**SNX32 (sorting nexin 32), Sus scrofa**

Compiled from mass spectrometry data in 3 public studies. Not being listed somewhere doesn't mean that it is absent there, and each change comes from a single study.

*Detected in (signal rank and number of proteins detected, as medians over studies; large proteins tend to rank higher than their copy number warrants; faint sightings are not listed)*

- granulosa cells | no. 1500 of 4300 (1 study)
- peripheral blood mononuclear cells | no. 1700 of 2800 (1 study)
- right atrium | no. 2600 of 5200 (1 study)
- left atrium | no. 2700 of 5200 (1 study)
- right ventricle | no. 2900 of 5000 (1 study)
- left ventricle | no. 2900 of 5000 (1 study)